Title: tRNA modification GTPase MnmE (mnmE), Pseudomonas putida

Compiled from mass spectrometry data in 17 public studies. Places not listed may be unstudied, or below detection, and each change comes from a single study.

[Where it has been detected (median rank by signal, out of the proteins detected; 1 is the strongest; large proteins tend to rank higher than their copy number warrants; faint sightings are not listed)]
- cultured cells | rank 1100 of 2000 (16 studies, middle half 880 to 1200)

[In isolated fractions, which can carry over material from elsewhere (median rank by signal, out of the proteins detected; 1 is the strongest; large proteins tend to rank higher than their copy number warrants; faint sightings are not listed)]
- cultured cells, membranes | rank 700 of 2400 (1 study)

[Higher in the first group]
- 48 h vs 8 h in deepwell plates [Pseudomonas putida KT2440 engineered strain 2595]: 1.6-fold (n=3)

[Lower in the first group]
- CRISPRi PP_0751+PP_4191 vs control strain [Pseudomonas putida KT2440 CRISPRi strains engineered for isoprenol production]: 1.9-fold (n=3)
- CRISPRi PP_0812+PP_0815+PP_4189 vs control strain [Pseudomonas putida KT2440 CRISPRi strains engineered for isoprenol production]: 1.6-fold (n=3)